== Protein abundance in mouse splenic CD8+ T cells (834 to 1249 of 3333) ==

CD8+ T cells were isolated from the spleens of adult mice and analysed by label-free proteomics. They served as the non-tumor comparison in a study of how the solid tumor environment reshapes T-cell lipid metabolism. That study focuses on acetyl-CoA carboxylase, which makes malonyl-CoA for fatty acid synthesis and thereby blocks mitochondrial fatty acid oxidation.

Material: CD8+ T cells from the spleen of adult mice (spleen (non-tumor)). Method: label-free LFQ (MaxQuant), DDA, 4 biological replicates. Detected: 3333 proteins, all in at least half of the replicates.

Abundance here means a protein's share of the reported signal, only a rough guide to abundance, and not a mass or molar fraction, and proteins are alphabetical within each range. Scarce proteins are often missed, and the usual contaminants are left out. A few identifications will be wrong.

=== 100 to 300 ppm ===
• Aars1 Alanine--tRNA ligase, cytoplasmic [Q8BGQ7]
• Acadm Medium-chain specific acyl-CoA dehydrogenase, mitochondrial [P45952]
• Acads Short-chain specific acyl-CoA dehydrogenase, mitochondrial [Q07417]
• Acot7 Cytosolic acyl coenzyme A thioester hydrolase [Q91V12]
• Acsf2 Medium-chain acyl-CoA ligase ACSF2, mitochondrial [Q8VCW8]
• Adprh ADP-ribosylhydrolase ARH1 [P54923]
• Aimp2 Aminoacyl tRNA synthase complex-interacting multifunctional protein 2 [Q8R010]
• Aip AH receptor-interacting protein [O08915]
• Ak3 GTP:AMP phosphotransferase AK3, mitochondrial [Q9WTP7]
• Akap8 A-kinase anchor protein 8 [Q9DBR0]
• Ap1m1 AP-1 complex subunit mu-1 [P35585]
• Ap2a2 AP-2 complex subunit alpha-2 [P17427]
• Ap2b1 AP-2 complex subunit beta [Q9DBG3]
• Arhgap25 Rho GTPase-activating protein 25 [Q8BYW1]
• Arid1a AT-rich interactive domain-containing protein 1A [A2BH40]
• Arpc5l Actin-related protein 2/3 complex subunit 5-like protein [Q9D898]
• Arrb2 Beta-arrestin-2 [Q91YI4]
• Atp5f1c ATP synthase F(1) complex subunit gamma, mitochondrial [Q91VR2]
• Atp5f1d ATP synthase F(1) complex subunit delta, mitochondrial [Q9D3D9]
• Bcas2 Pre-mRNA-splicing factor SPF27 [Q9D287]
• Bclaf1 Bcl-2-associated transcription factor 1 [Q8K019]
• Blvra Biliverdin reductase A [Q9CY64]
• Bola2 BolA-like protein 2 [Q8BGS2]
• Bop1 Ribosome biogenesis protein BOP1 [P97452]
• Bpnt1 3'(2'),5'-bisphosphate nucleotidase 1 [Q9Z0S1]
• Btf3 Transcription factor BTF3 [Q64152]
• Bzw2 eIF5-mimic protein 1 [Q91VK1]
• Capn2 Calpain-2 catalytic subunit [O08529]
• Cbfb Core-binding factor subunit beta [Q08024]
• Cbl E3 ubiquitin-protein ligase CBL [P22682]
• Cd5 T-cell surface glycoprotein CD5 [P13379]
• Cherp Calcium homeostasis endoplasmic reticulum protein [Q8CGZ0]
• Chmp4b Charged multivesicular body protein 4b [Q9D8B3]
• Clta Clathrin light chain A [O08585]
• Cmpk2 UMP-CMP kinase 2, mitochondrial [Q3U5Q7]
• Cops2 COP9 signalosome complex subunit 2 [P61202]
• Copz1 Coatomer subunit zeta-1 [P61924]
• Coro1c Coronin-1C [Q9WUM4]
• Cox5b Cytochrome c oxidase subunit 5B, mitochondrial [P19536]
• Cpsf2 Cleavage and polyadenylation specificity factor subunit 2 [O35218]
• Cpsf3 Cleavage and polyadenylation specificity factor subunit 3 [Q9QXK7]
• Crkl Crk-like protein [P47941]
• Csnk2b Casein kinase II subunit beta [P67871]
• Cstf1 Cleavage stimulation factor subunit 1 [Q99LC2]
• Dlat Dihydrolipoyllysine-residue acetyltransferase component of pyruvate dehydrogenase complex, mitochondrial [Q8BMF4]
• Dnajb1 DnaJ homolog subfamily B member 1 [Q9QYJ3]
• Dpy30 Protein dpy-30 homolog [Q99LT0]
• Efhd2 EF-hand domain-containing protein D2 [Q9D8Y0]
• Ehd3 EH domain-containing protein 3 [Q9QXY6]
• Eif3j1/Eif3j2 Eukaryotic translation initiation factor 3 subunit J-A [Q3UGC7]
• Eif4g2 Eukaryotic translation initiation factor 4 gamma 2 [Q62448]
• Ewsr1 RNA-binding protein EWS [Q61545]
• Fdxr NADPH:adrenodoxin oxidoreductase, mitochondrial [Q61578]
• Fip1l1 Pre-mRNA 3'-end-processing factor FIP1 [Q9D824]
• Fkbp1a Peptidyl-prolyl cis-trans isomerase FKBP1A [P26883]
• Fkbp3 Peptidyl-prolyl cis-trans isomerase FKBP3 [Q62446]
• Foxk1 Forkhead box protein K1 [P42128]
• Ftl1 Ferritin light chain 1 [P29391]
• Galk1 Galactokinase [Q9R0N0]
• Galk2 N-acetylgalactosamine kinase [Q68FH4]
• Gbp2 Guanylate-binding protein 2 [Q9Z0E6]
• Gfus GDP-L-fucose synthase [P23591]
• Ggh Gamma-glutamyl hydrolase [Q9Z0L8]
• Gm2a Ganglioside GM2 activator [Q60648]
• Gmfb Glia maturation factor beta [Q9CQI3]
• Gnb1 Guanine nucleotide-binding protein G(I)/G(S)/G(T) subunit beta-1 [P62874]
• Gpd1l Glycerol-3-phosphate dehydrogenase 1-like protein [Q3ULJ0]
• Gpd2 Glycerol-3-phosphate dehydrogenase, mitochondrial [Q64521]
• Grpel1 GrpE protein homolog 1, mitochondrial [Q99LP6]
• Gtf2f1 General transcription factor IIF subunit 1 [Q3THK3]
• H2az2/H2az1 Histone H2A.V [Q3THW5]
• Hexa Beta-hexosaminidase subunit alpha [P29416]
• Hibch 3-hydroxyisobutyryl-CoA hydrolase, mitochondrial [Q8QZS1]
• Hnrnph2 Heterogeneous nuclear ribonucleoprotein H2 [P70333]
• Hnrnpll Heterogeneous nuclear ribonucleoprotein L-like [Q921F4]
• Hsd17b4 Peroxisomal multifunctional enzyme type 2 [P51660]
• Hyou1 Hypoxia up-regulated protein 1 [Q9JKR6]
• Iars1 Isoleucine--tRNA ligase, cytoplasmic [Q8BU30]
• Idh3g Isocitrate dehydrogenase [NAD] subunit gamma 1, mitochondrial [P70404]
• Ifi35 Interferon-induced 35 kDa protein homolog [Q9D8C4]
• Ikbkb Inhibitor of nuclear factor kappa-B kinase subunit beta [O88351]
• Ikzf1 DNA-binding protein Ikaros [Q03267]
• Immt MICOS complex subunit Mic60 [Q8CAQ8]
• Ipo7 Importin-7 [Q9EPL8]
• Isoc1 Isochorismatase domain-containing protein 1 [Q91V64]
• Ivd Isovaleryl-CoA dehydrogenase, mitochondrial [Q9JHI5]
• Lap3 Cytosol aminopeptidase [Q9CPY7]
• Lnpep Leucyl-cystinyl aminopeptidase [Q8C129]
• Lpxn Leupaxin [Q99N69]
• Lrrfip1 Leucine-rich repeat flightless-interacting protein 1 [Q3UZ39]
• Lsm5 U6 snRNA-associated Sm-like protein LSm5 [P62322]
• Lypla1 Acyl-protein thioesterase 1 [P97823]
• Lzic Protein LZIC [Q8K3C3]
• M6pr Cation-dependent mannose-6-phosphate receptor [P24668]
• Mical1 [F-actin]-monooxygenase MICAL1 [Q8VDP3]
• Mob1a/Mob1b MOB kinase activator 1A [Q921Y0]
• Msh2 DNA mismatch repair protein Msh2 [P43247]
• Myl12a Myosin, light chain 12A, regulatory, non-sarcomeric [Q6ZWQ9]
• Nampt Nicotinamide phosphoribosyltransferase [Q99KQ4]
• Naxe NAD(P)H-hydrate epimerase [Q8K4Z3]
• Ndufa4 Cytochrome c oxidase subunit NDUFA4 [Q62425]
• Ndufa8 NADH dehydrogenase [ubiquinone] 1 alpha subcomplex subunit 8 [Q9DCJ5]
• Ndufb9 NADH dehydrogenase [ubiquinone] 1 beta subcomplex subunit 9 [Q9CQJ8]
• Ndufv1 NADH dehydrogenase [ubiquinone] flavoprotein 1, mitochondrial [Q91YT0]
• Nfkb1 Nuclear factor NF-kappa-B p105 subunit [P25799]
• Nipsnap1 Protein NipSnap homolog 1 [O55125]
• Nit2 Omega-amidase NIT2 [Q9JHW2]
• Nme1 Nucleoside diphosphate kinase A [P15532]
• Npepl1 Probable aminopeptidase NPEPL1 [Q6NSR8]
• Nucb1 Nucleobindin-1 [Q02819]
• Oat Ornithine aminotransferase, mitochondrial [P29758]
• Ogt UDP-N-acetylglucosamine--peptide N-acetylglucosaminyltransferase 110 kDa subunit [Q8CGY8]
• Oxct1 Succinyl-CoA:3-ketoacid coenzyme A transferase 1, mitochondrial [Q9D0K2]
• Padi2 Protein-arginine deiminase type-2 [Q08642]
• Pafah1b2 Platelet-activating factor acetylhydrolase IB subunit alpha2 [Q61206]
• Pcmt1 Protein-L-isoaspartate(D-aspartate) O-methyltransferase [P23506]
• Pdk1 [Pyruvate dehydrogenase (acetyl-transferring)] kinase isozyme 1, mitochondrial [Q8BFP9]
• Pdlim5 PDZ and LIM domain protein 5 [Q8CI51]
• Pdxk Pyridoxal kinase [Q8K183]
• Pfkl ATP-dependent 6-phosphofructokinase, liver type [P12382]
• Phf5a PHD finger-like domain-containing protein 5A [P83870]
• Pik3r1 Phosphatidylinositol 3-kinase regulatory subunit alpha [P26450]
• Ppp1r12a Protein phosphatase 1 regulatory subunit 12A [Q9DBR7]
• Ppp6c Serine/threonine-protein phosphatase 6 catalytic subunit [Q9CQR6]
• Prkcb Protein kinase C beta type [P68404]
• Prkcq Protein kinase C theta type [Q02111]
• Prpf40a Pre-mRNA-processing factor 40 homolog A [Q9R1C7]
• Prpf8 Pre-mRNA-processing-splicing factor 8 [Q99PV0]
• Psmb9 Proteasome subunit beta type-9 [P28076]
• Psmc1 26S proteasome regulatory subunit 4 [P62192]
• Psmd4 26S proteasome non-ATPase regulatory subunit 4 [O35226]
• Psmd7 26S proteasome non-ATPase regulatory subunit 7 [P26516]
• Psme3 Proteasome activator complex subunit 3 [P61290]
• Pspc1 Paraspeckle component 1 [Q8R326]
• Ptpa Serine/threonine-protein phosphatase 2A activator [P58389]
• Pycr2 Pyrroline-5-carboxylate reductase 2 [Q922Q4]
• Q6PIU9 Uncharacterized protein FLJ45252 homolog
• QNG1 Queuosine 5'-phosphate N-glycosylase/hydrolase [G3X8U3]
• Rab14 Ras-related protein Rab-14 [Q91V41]
• Rab7a Ras-related protein Rab-7a [P51150]
• Rad21 Double-strand-break repair protein rad21 homolog [Q61550]
• Rap1gds1 Rap1 GTPase-GDP dissociation stimulator 1 [E9Q912]
• Rasgrp2 RAS guanyl-releasing protein 2 [Q9QUG9]
• Ripor2 Rho family-interacting cell polarization regulator 2 [Q80U16]
• Rpa3 Replication protein A 14 kDa subunit [Q9CQ71]
• Rpl24 Large ribosomal subunit protein eL24 [Q8BP67]
• Rpl36 Large ribosomal subunit protein eL36 [P47964]
• Rps10 Small ribosomal subunit protein eS10 [P63325]
• Rps13 Small ribosomal subunit protein uS15 [P62301]
• Rps14 Small ribosomal subunit protein uS11 [P62264]
• Rps15a Small ribosomal subunit protein uS8 [P62245]
• Rps16 Small ribosomal subunit protein uS9 [P14131]
• Rps17 Small ribosomal subunit protein eS17 [P63276]
• Rps20 Small ribosomal subunit protein uS10 [P60867]
• Rps26 Small ribosomal subunit protein eS26 [P62855]
• Rps27l Small ribosomal subunit protein eS27-like [Q6ZWY3]
• S100a11 Protein S100-A11 [P50543]
• Sec13 Protein SEC13 homolog [Q9D1M0]
• Sec23ip SEC23-interacting protein [Q6NZC7]
• Sf3b4 Splicing factor 3B subunit 4 [Q8QZY9]
• Shmt1 Serine hydroxymethyltransferase, cytosolic [P50431]
• Slc25a3 Solute carrier family 25 member 3 [Q8VEM8]
• Slc25a4 ADP/ATP translocase 1 [P48962]
• Smarce1 SWI/SNF-related matrix-associated actin-dependent regulator of chromatin subfamily E member 1 [O54941]
• Smchd1 Structural maintenance of chromosomes flexible hinge domain-containing protein 1 [Q6P5D8]
• Sms Spermine synthase [P97355]
• Snrnp70 U1 small nuclear ribonucleoprotein 70 kDa [Q62376]
• Snrpc U1 small nuclear ribonucleoprotein C [Q62241]
• Snx1 Sorting nexin-1 [Q9WV80]
• Snx5 Sorting nexin-5 [Q9D8U8]
• Sod1 Superoxide dismutase [Cu-Zn] [P08228]
• Son Protein SON [Q9QX47]
• Srrm1 Serine/arginine repetitive matrix protein 1 [Q52KI8]
• Srsf11 Serine and arginine-rich splicing factor 11 [Q3UIX4]
• Ssb Lupus La protein homolog [P32067]
• Stk26 Serine/threonine-protein kinase 26 [Q99JT2]
• Stk38 Serine/threonine-protein kinase 38 [Q91VJ4]
• Sumo1 Small ubiquitin-related modifier 1 [P63166]
• Syncrip Heterogeneous nuclear ribonucleoprotein Q [Q7TMK9]
• Tbca Tubulin-specific chaperone A [P48428]
• Tbl3 Transducin beta-like protein 3 [Q8C4J7]
• Tbrg4 FAST kinase domain-containing protein 4 [Q91YM4]
• Timm13 Mitochondrial import inner membrane translocase subunit Tim13 [P62075]
• Timm8a1 Mitochondrial import inner membrane translocase subunit Tim8 A [Q9WVA2]
• Tpd52l2 Tumor protein D54 [Q9CYZ2]
• Trmt112 Multifunctional methyltransferase subunit TRM112-like protein [Q9DCG9]
• Tsnax Translin-associated protein X [Q9QZE7]
• Txndc17 Thioredoxin domain-containing protein 17 [Q9CQM5]
• Uba7 Ubiquitin-like modifier-activating enzyme 7 [Q9DBK7]
• Ube2m NEDD8-conjugating enzyme Ubc12 [P61082]
• Ubqln1 Ubiquilin-1 [Q8R317]
• Uchl5 Ubiquitin carboxyl-terminal hydrolase isozyme L5 [Q9WUP7]
• Uqcrfs1 Cytochrome b-c1 complex subunit Rieske, mitochondrial [Q9CR68]
• Uqcrh Cytochrome b-c1 complex subunit 6, mitochondrial [P99028]
• Usp9x Ubiquitin carboxyl-terminal hydrolase 9X [P70398]
• Vps4b Vacuolar protein sorting-associated protein 4B [P46467]
• Was Actin nucleation-promoting factor WAS [P70315]
• Wasf2 Actin-binding protein WASF2 [Q8BH43]
• Wdr12 Ribosome biogenesis protein WDR12 [Q9JJA4]
• Wdr5 WD repeat-containing protein 5 [P61965]
• Xrcc5 X-ray repair cross-complementing protein 5 [P27641]
• Xrn2 5'-3' exoribonuclease 2 [Q9DBR1]
• Yars1 Tyrosine--tRNA ligase, cytoplasmic [Q91WQ3]
• Zbp1 Z-DNA-binding protein 1 [Q9QY24]

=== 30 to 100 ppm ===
• Abi1 Abl interactor 1 [Q8CBW3]
• Acat2 Acetyl-CoA acetyltransferase, cytosolic [Q8CAY6]
• Aco1 Cytoplasmic aconitate hydratase [P28271]
• Acss2 Acetyl-coenzyme A synthetase, cytoplasmic [Q9QXG4]
• Ada Adenosine deaminase [P03958]
• Agfg1 Arf-GAP domain and FG repeat-containing protein 1 [Q8K2K6]
• Akr1c13 Aldo-keto reductase family 1 member C13 [Q8VC28]
• Aldh18a1 Delta-1-pyrroline-5-carboxylate synthase [Q9Z110]
• Alyref THO complex subunit 4 [O08583]
• Ankfy1 Rabankyrin-5 [Q810B6]
• Ap3b1 AP-3 complex subunit beta-1 [Q9Z1T1]
• Apbb1ip Amyloid beta A4 precursor protein-binding family B member 1-interacting protein [Q8R5A3]
• Asrgl1 Isoaspartyl peptidase/L-asparaginase [Q8C0M9]
• Atp1b3 Sodium/potassium-transporting ATPase subunit beta-3 [P97370]
• Atp6v1b2 V-type proton ATPase subunit B, brain isoform [P62814]
• B4galnt1 Beta-1,4 N-acetylgalactosaminyltransferase 1 [Q09200]
• Bles03 UPF0696 protein C11orf68 homolog [Q8VD62]
• Cab39 Calcium-binding protein 39 [Q06138]
• Caprin1 Caprin-1 [Q60865]
• Cd247 T-cell surface glycoprotein CD3 zeta chain [P24161]
• Cd3e T-cell surface glycoprotein CD3 epsilon chain [P22646]
• Cd8b T-cell surface glycoprotein CD8 beta chain [P10300]
• Cdv3 Protein CDV3 [Q4VAA2]
• Cggbp1 CGG triplet repeat-binding protein 1 [Q8BHG9]
• Chchd3 MICOS complex subunit Mic19 [Q9CRB9]
• Clip1 CAP-Gly domain-containing linker protein 1 [Q922J3]
• Cnp 2',3'-cyclic-nucleotide 3'-phosphodiesterase [P16330]
• Cops3 COP9 signalosome complex subunit 3 [O88543]
• Cops5 COP9 signalosome complex subunit 5 [O35864]
• Cops6 COP9 signalosome complex subunit 6 [O88545]
• Cpne3 Copine-3 [Q8BT60]
• Csde1 Cold shock domain-containing protein E1 [Q91W50]
• Csprs Component of Sp100-rs [Q99388]
• Ctnnbl1 Beta-catenin-like protein 1 [Q9CWL8]
• Ctps1 CTP synthase 1 [P70698]
• Ctss Cathepsin S [O70370]
• Cwc15 Spliceosome-associated protein CWC15 homolog [Q9JHS9]
• Cyb5a Cytochrome b5 [P56395]
• Cyc1 Cytochrome c1, heme protein, mitochondrial [Q9D0M3]
• Cyfip2 Cytoplasmic FMR1-interacting protein 2 [Q5SQX6]
• Ddi2 Protein DDI1 homolog 2 [A2ADY9]
• Def6 Differentially expressed in FDCP 6 [Q8C2K1]
• Dgka Diacylglycerol kinase alpha [O88673]
• Dnajc7 DnaJ homolog subfamily C member 7 [Q9QYI3]
• Dnajc8 DnaJ homolog subfamily C member 8 [Q6NZB0]
• Dnajc9 DnaJ homolog subfamily C member 9 [Q91WN1]
• Dnpep Aspartyl aminopeptidase [Q9Z2W0]
• Dock10 Dedicator of cytokinesis protein 10 [Q8BZN6]
• Dpf2 Zinc finger protein ubi-d4 [Q61103]
• Dpm1 Dolichol-phosphate mannosyltransferase subunit 1 [O70152]
• Dync1i2 Cytoplasmic dynein 1 intermediate chain 2 [O88487]
• Eif4e Eukaryotic translation initiation factor 4E [P63073]
• Eif4g1 Eukaryotic translation initiation factor 4 gamma 1 [Q6NZJ6]
• Eps15 Epidermal growth factor receptor substrate 15 [P42567]
• Etf1 Eukaryotic peptide chain release factor subunit 1 [Q8BWY3]
• Etfdh Electron transfer flavoprotein-ubiquinone oxidoreductase, mitochondrial [Q921G7]
• Exosc4 Exosome complex component RRP41 [Q921I9]
• Exosc5 Exosome complex component RRP46 [Q9CRA8]
• Exosc7 Exosome complex exonuclease RRP42 [Q9D0M0]
• Fabp5 Fatty acid-binding protein 5 [Q05816]
• Fen1 Flap endonuclease 1 [P39749]
• Fis1 Mitochondrial fission 1 protein [Q9CQ92]
• Fkbp15 FK506-binding protein 15 [Q6P9Q6]
• Fkbp5 Peptidyl-prolyl cis-trans isomerase FKBP5 [Q64378]
• Gabpa GA-binding protein alpha chain [Q00422]
• Gak Cyclin-G-associated kinase [Q99KY4]
• Gar1 H/ACA ribonucleoprotein complex subunit 1 [Q9CY66]
• Gbp6 Guanylate-binding protein 6 [A0A0G2JDV3]
• Get3 ATPase GET3 [O54984]
• Glipr2 Golgi-associated plant pathogenesis-related protein 1 [Q9CYL5]
• Glrx Glutaredoxin-1 [Q9QUH0]
• Gltp Glycolipid transfer protein [Q9JL62]
• Gmip GEM-interacting protein [Q6PGG2]
• Gmppb Mannose-1-phosphate guanylyltransferase catalytic subunit beta [Q8BTZ7]
• Gps1 COP9 signalosome complex subunit 1 [Q99LD4]
• Gpx4 Phospholipid hydroperoxide glutathione peroxidase GPX4 [O70325]
• Gtf2f2 General transcription factor IIF subunit 2 [Q8R0A0]
• Hadh Hydroxyacyl-coenzyme A dehydrogenase, mitochondrial [Q61425]
• Hba Hemoglobin subunit alpha [P01942]
• Hbb-b1 Hemoglobin subunit beta-1 [P02088]
• Hdac2 Histone deacetylase 2 [P70288]
• Hdgfl2 Hepatoma-derived growth factor-related protein 2 [Q3UMU9]
• Hdgfl3 Hepatoma-derived growth factor-related protein 3 [Q9JMG7]
• Hdhd5 Haloacid dehalogenase-like hydrolase domain-containing 5 [Q91WM2]
• Hk1 Hexokinase-1 [P17710]
• Hmgcl Hydroxymethylglutaryl-CoA lyase, mitochondrial [P38060]
• Hmgn5 High mobility group nucleosome-binding domain-containing protein 5 [Q9JL35]
• Hspa14 Heat shock 70 kDa protein 14 [Q99M31]
• Iars2 Isoleucine--tRNA ligase, mitochondrial [Q8BIJ6]
• Idh3b Isocitrate dehydrogenase [Q91VA7]
• Ilk Scaffold protein ILK [O55222]
• Impdh1 Inosine-5'-monophosphate dehydrogenase 1 [P50096]
• Inpp5d Phosphatidylinositol 3,4,5-trisphosphate 5-phosphatase 1 [Q9ES52]
• Irf2bpl Probable E3 ubiquitin-protein ligase IRF2BPL [Q8K3X4]
• Isoc2a Isochorismatase domain-containing protein 2A [P85094]
• Isyna1 Inositol-3-phosphate synthase 1 [Q9JHU9]
• Itpa Inosine triphosphate pyrophosphatase [Q9D892]
• Kgd4 Alpha-ketoglutarate dehydrogenase component 4 [Q9CQX8]
• Kpna3 Importin subunit alpha-4 [O35344]
• Kpna4 Importin subunit alpha-3 [O35343]
• Lgals3 Galectin-3 [P16110]
• Lgals9 Galectin-9 [O08573]
• Lmna Prelamin-A/C [P48678]
• Lsm7 U6 snRNA-associated Sm-like protein LSm7 [Q9CQQ8]
• Luc7l3 Luc7-like protein 3 [Q5SUF2]
• Manf Mesencephalic astrocyte-derived neurotrophic factor [Q9CXI5]
• Map2k1 Dual specificity mitogen-activated protein kinase kinase 1 [P31938]
• Mdp1 Magnesium-dependent phosphatase 1 [Q9D967]
• Msh6 DNA mismatch repair protein Msh6 [P54276]
• Msra Mitochondrial peptide methionine sulfoxide reductase [Q9D6Y7]
• Mtco2 Cytochrome c oxidase subunit 2 [P00405]
• Mybbp1a Myb-binding protein 1A [Q7TPV4]
• Nckap1l Nck-associated protein 1-like [Q8K1X4]
• Ndufv2 NADH dehydrogenase [ubiquinone] flavoprotein 2, mitochondrial [Q9D6J6]
• Nedd8 Ubiquitin-like protein NEDD8 [P29595]
• Nelfb Negative elongation factor B [Q8C4Y3]
• Nhp2 H/ACA ribonucleoprotein complex subunit 2 [Q9CRB2]
• Nit1 Deaminated glutathione amidase [Q8VDK1]
• Nolc1 Nucleolar and coiled-body phosphoprotein 1 [E9Q5C9]
• Nop56 Nucleolar protein 56 [Q9D6Z1]
• Nop58 Nucleolar protein 58 [Q6DFW4]
• Nt5c3b 7-methylguanosine phosphate-specific 5'-nucleotidase [Q3UFY7]
• Nup160 Nuclear pore complex protein Nup160 [Q9Z0W3]
• Nup205 Nucleoporin 205 [B9EJ54]
• Nup214 Nuclear pore complex protein Nup214 [Q80U93]
• Nup62 Nuclear pore glycoprotein p62 [Q63850]
• Ola1 Obg-like ATPase 1 [Q9CZ30]
• Oxsr1 Serine/threonine-protein kinase OSR1 [Q6P9R2]
• Parn Poly(A)-specific ribonuclease PARN [Q8VDG3]
• Parp3 Protein mono-ADP-ribosyltransferase PARP3 [Q3ULW8]
• Pcnp PEST proteolytic signal-containing nuclear protein [Q6P8I4]
• Pde2a cGMP-dependent 3',5'-cyclic phosphodiesterase [Q922S4]
• Pdlim2 PDZ and LIM domain protein 2 [Q8R1G6]
• Pfdn2 Prefoldin subunit 2 [O70591]
• Pfdn6 Prefoldin subunit 6 [Q03958]
• Pip4k2a Phosphatidylinositol 5-phosphate 4-kinase type-2 alpha [O70172]
• Plcg1 1-phosphatidylinositol 4,5-bisphosphate phosphodiesterase gamma-1 [Q62077]
• Plin3 Perilipin-3 [Q9DBG5]
• Plpbp Pyridoxal phosphate homeostasis protein [Q9Z2Y8]
• Ppp1r8 Nuclear inhibitor of protein phosphatase 1 [Q8R3G1]
• Ppp3cb Serine/threonine-protein phosphatase 2B catalytic subunit beta isoform [P48453]
• Pqbp1 Polyglutamine-binding protein 1 [Q91VJ5]
• Prpf31 U4/U6 small nuclear ribonucleoprotein Prp31 [Q8CCF0]
• Prps1 Ribose-phosphate pyrophosphokinase 1 [Q9D7G0]
• Prpsap2 Phosphoribosyl pyrophosphate synthase-associated protein 2 [Q8R574]
• Psat1 Phosphoserine aminotransferase [Q99K85]
• Psmb7 Proteasome subunit beta type-7 [P70195]
• Psmd3 26S proteasome non-ATPase regulatory subunit 3 [P14685]
• Ptpn11 Tyrosine-protein phosphatase non-receptor type 11 [P35235]
• Ptpn18 Tyrosine-protein phosphatase non-receptor type 18 [Q61152]
• Ptprcap Protein tyrosine phosphatase receptor type C-associated protein [Q64697]
• Pura Transcriptional activator protein Pur-alpha [P42669]
• Purb Transcriptional regulator protein Pur-beta [O35295]
• Rab6a/Rab6b Ras-related protein Rab-6A [P35279]
• Rac1/Rac3 Ras-related C3 botulinum toxin substrate 1 [P63001]
• Rad23a UV excision repair protein RAD23 [Q8CAP3]
• Rbm38/Rbm24 RNA-binding protein 38 [Q62176]
• Rcsd1 CapZ-interacting protein [Q3UZA1]
• Rdx Radixin [P26043]
• Rela Transcription factor p65 [Q04207]
• Riox2 Ribosomal oxygenase 2 [Q8CD15]
• Ripk1 Receptor-interacting serine/threonine-protein kinase 1 [Q60855]
• Ripk3 Receptor-interacting serine/threonine-protein kinase 3 [Q9QZL0]
• Rnf114 E3 ubiquitin-protein ligase RNF114 [Q9ET26]
• Rngtt mRNA-capping enzyme [O55236]
• Rnps1 RNA-binding protein with serine-rich domain 1 [Q99M28]
• Rpl26 Large ribosomal subunit protein uL24 [P61255]
• Rpl28 Large ribosomal subunit protein eL28 [P41105]
• Rpl35 Large ribosomal subunit protein uL29 [Q6ZWV7]
• Rps23 Small ribosomal subunit protein uS12 [P62267]
• Rps29 Small ribosomal subunit protein uS14 [P62274]
• Rps5 Small ribosomal subunit protein uS7 [P97461]
• RtcA RNA 3'-terminal phosphate cyclase [Q9D7H3]
• Runx3 Runt-related transcription factor 3 [Q64131]
• Sash3 SAM and SH3 domain-containing protein 3 [Q8K352]
• Scfd1 Sec1 family domain-containing protein 1 [Q8BRF7]
• Sf3b6 Splicing factor 3B subunit 6 [P59708]
• Sfxn1 Sideroflexin-1 [Q99JR1]
• Sh2d1a SH2 domain-containing protein 1A [O88890]
• Sh3gl1 Endophilin-A2 [Q62419]
• Skic8 Superkiller complex protein 8 [Q9ERF3]
• Slc25a11 Mitochondrial 2-oxoglutarate/malate carrier protein [Q9CR62]
• Slc4a1ap Solute carrier family 4 (anion exchanger), member 1, adaptor protein [E9PX68]
• Smap Small acidic protein [Q9R0P4]
• Snrpa U1 small nuclear ribonucleoprotein A [Q62189]
• Snrpa1 U2 small nuclear ribonucleoprotein A' [P57784]
• Snrpg Small nuclear ribonucleoprotein G [P62309]
• Snx12 Sorting nexin-12 [O70493]
• Snx27 Sorting nexin-27 [Q3UHD6]
• Snx3 Sorting nexin-3 [O70492]
• Snx6 Sorting nexin-6 [Q6P8X1]
• Stmn1 Stathmin [P54227]
• Tbl1xr1 F-box-like/WD repeat-containing protein TBL1XR1 [Q8BHJ5]
• Themis Protein THEMIS [Q8BGW0]
• Thumpd1 THUMP domain-containing protein 1 [Q99J36]
• Tial1 Nucleolysin TIAR [P70318]
• Timm9 Mitochondrial import inner membrane translocase subunit Tim9 [Q9WV98]
• Tomm34 Mitochondrial import receptor subunit TOM34 [Q9CYG7]
• Ttc38 Tetratricopeptide repeat protein 38 [A3KMP2]
• Txndc5 Thioredoxin domain-containing protein 5 [Q91W90]
• U2surp U2 snRNP-associated SURP motif-containing protein [Q6NV83]
• Uba3 NEDD8-activating enzyme E1 catalytic subunit [Q8C878]
• Ubash3a Ubiquitin-associated and SH3 domain-containing protein A [Q3V3E1]
• Ube2k Ubiquitin-conjugating enzyme E2 K [P61087]
• Uqcr10 Cytochrome b-c1 complex subunit 9 [Q8R1I1]
• Vps26b Vacuolar protein sorting-associated protein 26B [Q8C0E2]
• Vps29 Vacuolar protein sorting-associated protein 29 [Q9QZ88]
• Wdr43 WD repeat-containing protein 43 [Q6ZQL4]
• Wdr77 Methylosome protein WDR77 [Q99J09]
• Wdr82 WD repeat-containing protein 82 [Q8BFQ4]
• Xpnpep1 Xaa-Pro aminopeptidase 1 [Q6P1B1]
• Zc3hav1 Zinc finger CCCH-type antiviral protein 1 [Q3UPF5]